== ARASP (Membrane metalloprotease ARASP, chloroplastic), Arabidopsis thaliana ==

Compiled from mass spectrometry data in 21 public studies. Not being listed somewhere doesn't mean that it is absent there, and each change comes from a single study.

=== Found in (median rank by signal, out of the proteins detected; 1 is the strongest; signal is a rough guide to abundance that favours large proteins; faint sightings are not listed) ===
* shoot | rank 2000 of 5200 (4 studies, 1800 to 2500)
* leaf | rank 1600 of 3100 (2 studies, 1400 to 1900)
* whole plant | rank 2200 of 4600 (3 studies, 2000 to 5200)
* seedling | rank 2500 of 4900 (6 studies, 1700 to 4300)
* leaf epidermis (Arabidopsis thaliana with Fusarium graminearum) | rank 2300 of 3600 (1 study)

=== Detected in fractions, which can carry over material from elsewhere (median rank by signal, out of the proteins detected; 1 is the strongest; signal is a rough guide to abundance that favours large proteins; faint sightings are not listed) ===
* leaf, thylakoid membranes | rank 270 of 2000 (1 study)
* chloroplasts | rank 590 of 3700 (1 study)
* shoot, thylakoids | rank 580 of 2600 (1 study)

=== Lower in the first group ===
* leaves of 28-day-old Arabidopsis thaliana plants | pNHP1 line vs wild type | 1.5-fold (n=3)
* leaves of 28-day-old Arabidopsis thaliana plants | pNHP2 line vs wild type | 1.5-fold (n=3)
* seedlings of Arabidopsis thaliana Col-0 | 150 mM NaCl for 2 days vs untreated, in Col-0 | 2.9-fold (n=3)
* 15-day-old Arabidopsis thaliana Col-0 seedlings grown on MS agar with 1% sucrose | cycloheximide (24 h) vs no cycloheximide (24 h), wild type | 1.8-fold (n=5)
* whole Arabidopsis thaliana plants | var1-1 mutant vs wild type, under cold stress at 12 °C | 2.4-fold (n=3)

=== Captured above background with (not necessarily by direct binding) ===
* GFP-trap pull-downs from rosette leaves of Arabidopsis thaliana 6 h after Pf0-1 avrRps4 infiltration | YFP-PAD4 pull-down vs YFP alone | 5.1-fold (n=4)
* GFP-trap pull-downs from rosette leaves of Arabidopsis thaliana 6 h after Pf0-1 avrRps4 infiltration | SAG101-YFP pull-down vs YFP alone | 2.1-fold (n=4)